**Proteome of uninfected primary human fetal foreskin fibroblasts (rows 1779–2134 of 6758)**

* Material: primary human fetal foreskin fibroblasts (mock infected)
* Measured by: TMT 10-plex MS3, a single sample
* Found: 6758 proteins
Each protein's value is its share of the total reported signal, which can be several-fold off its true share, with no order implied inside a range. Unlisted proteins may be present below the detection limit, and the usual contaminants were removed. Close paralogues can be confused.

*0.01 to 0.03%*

* AAK1
* ABCC4
* ACADM
* ACOX1
* ACSL1
* ACTR10
* ADNP
* ADRM1
* AGO2
* AHSA1
* AIMP2
* AK1
* AKR1A1
* AKR7A2
* ALDH4A1
* ALG5
* ANKRD17
* ANTXR2
* ANXA7
* AP1M1
* AP3B2
* ARFGAP3
* ARFIP1
* ARID1B
* ARL1
* ARMCX1
* ASCC1
* ASH2L
* ATAD3A
* ATG12
* ATP11C
* ATP6V1H
* BCAT2
* BICD2
* BNIP1
* BOP1
* BRD2
* BTAF1
* C1GALT1C1
* C3
* C4B
* CAMK2B
* CAMK2D
* CANT1
* CAPN5
* CARM1
* CCDC86
* CD9
* CD99
* CDK5RAP2
* CELF1
* CHAMP1
* CHD1
* CHERP
* CHMP1A
* CHMP1B
* CIRBP
* CISD1
* CLASP1
* CLASP2
* CLPB
* CLPX
* CMPK1
* COL4A2
* COPE
* COPS3
* CPSF3
* CPSF6
* CPSF7
* CREBBP
* CRKL
* CSTF1
* CTBP2
* CTCF
* CTNNBL1
* CTTNBP2NL
* CYFIP1
* DAP3
* DBNL
* DCAF13
* DCPS
* DCTN4
* DCUN1D1
* DDR2
* DDT
* DHX38
* DLG5
* DNAJC1
* DNAJC16
* DPM1
* DPP9
* DYNLL1
* DYNLRB1
* ECI2
* EDEM3
* EFHD2
* EFL1
* EHHADH
* EIF2B5
* ELMO2
* ELMOD2
* ELOA
* ELOB
* EMC7
* EPS8L2
* ERLEC1
* ERP29
* EWSR1
* EXOC6B
* FAH
* FAR1
* FBLIM1
* FEN1
* FIP1L1
* FKBP14
* FLT1
* FMNL2
* GAK
* GALNS
* GALNT11
* GALNT7
* GAR1
* GEMIN4
* GFUS
* GLIPR2
* GNA11
* GNA13
* GNE
* GNPAT
* GOLM2
* GOT1
* GPX7
* GRB2
* GREM1
* GSTM2
* GTF3C4
* GYG1
* H1-0
* H1-1
* HLA-C
* HNRNPH3
* HOMER3
* HSPA6
* HTRA1
* IDH3B
* IMP4
* IPO9
* ITGA6
* ITGB5
* ITSN2
* KANK1
* KIF23
* KIFC1
* KPNA6
* LACTB
* LAMA4
* LARS2
* LIG3
* LIG4
* LRRC8C
* LRRFIP2
* LUC7L3
* LYPLA2
* MACROH2A2
* MANF
* MAP4K4
* MAPK3
* MASP1
* MAVS
* MCCC2
* MCTS1
* ME2
* MED12
* MED14
* MEPCE
* MICALL1
* MIOS
* MKLN1
* MON2
* MRPL15
* MRPL27
* MRPL45
* MRPL47
* MRPS15
* MRPS24
* MRPS31
* MTCL1
* NAA35
* NAGK
* NCLN
* NCOR2
* NDUFA12
* NDUFC2
* NDUFS3
* NDUFV1
* NEDD4
* NFKB1
* NFS1
* NFXL1
* NHLRC2
* NIF3L1
* NKRF
* NLN
* NOC2L
* NOL10
* NPC1
* NSA2
* NT5C3A
* NUDCD1
* NUDT21
* NUMB
* NUP50
* NUP88
* NXF1
* OGFOD1
* OSBPL5
* PAK1IP1
* PAPOLA
* PBDC1
* PCBP2
* PCBP3
* PDHX
* PEAK1
* PEBP1
* PHF3
* PKLR
* PKN2
* PLIN2
* PMPCA
* PNO1
* POLR3A
* PON2
* POSTN
* PPID
* PPIL3
* PPM1G
* PPP1R10
* PPP1R7
* PPP1R9B
* PPP3R1
* PPWD1
* PRCP
* PSMA4
* PSMA5
* PSMB10
* PSMB2
* PSMD10
* PSME3IP1
* PTCD3
* PTK2
* PURB
* RAB11FIP5
* RACGAP1
* RANBP3
* RAP1GDS1
* RAP2B
* RBM15
* RBM26
* RBM27
* RBM34
* RBMS1
* RCN2
* RCN3
* RDH11
* REXO4
* RHOG
* RPL38
* RPS25
* RRAS2
* RRM2B
* SAMM50
* SARNP
* SBF1
* SEC24A
* SELENBP1
* SEPTIN4
* SFN
* SGCB
* SLC25A12
* SLC25A13
* SLC25A22
* SLC25A6
* SLC30A1
* SLC4A7
* SLFN11
* SMTN
* SNAP23
* SNRPF
* SNX12
* SNX3
* SPTBN2
* SRSF11
* SRSF5
* SRSF7
* SRSF9
* STBD1
* STC2
* STK24
* STRIP1
* STRN3
* STT3A
* STT3B
* STXBP1
* SUN2
* SUPV3L1
* SURF6
* SYNPO
* TACC1
* TBC1D2B
* TEX10
* TFAM
* TFB2M
* TFG
* THOC5
* TIAL1
* TICAM2
* TIMM10
* TIMM44
* TKFC
* TMA16
* TMEM131
* TMPO
* TOMM40
* TOR1A
* TOR1AIP2
* TP53I3
* TPBG
* TRIM21
* TRIM32
* TRIP6
* TRNT1
* TSG101
* TTC17
* TUBB
* TUBG2
* U2AF2
* UBE2O
* UBE2Z
* UBLCP1
* UBXN4
* UCHL5
* UQCRB
* UTP4
* VAPB
* VPS35L
* VPS37A
* VPS41
* WAPL
* WASF2
* WDR46
* YARS2
* ZC3H11A
* ZC3H14
* ZC3H7A
* ZNF207
* ZNF598